**Troponin C, skeletal muscle (tnnc2.2), Danio rerio**

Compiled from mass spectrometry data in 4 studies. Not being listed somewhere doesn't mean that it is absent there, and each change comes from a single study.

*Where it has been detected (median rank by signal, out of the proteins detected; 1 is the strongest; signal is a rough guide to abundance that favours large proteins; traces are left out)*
- embryo [rank 100 of 1000 (2 studies, 64 to 140)]
- endothelial cells [rank 300 of 2000 (1 study)]

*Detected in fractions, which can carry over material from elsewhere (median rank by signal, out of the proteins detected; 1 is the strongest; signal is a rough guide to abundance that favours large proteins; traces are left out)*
- skeletal muscle, mitochondria [rank 180 of 1100 (1 study)]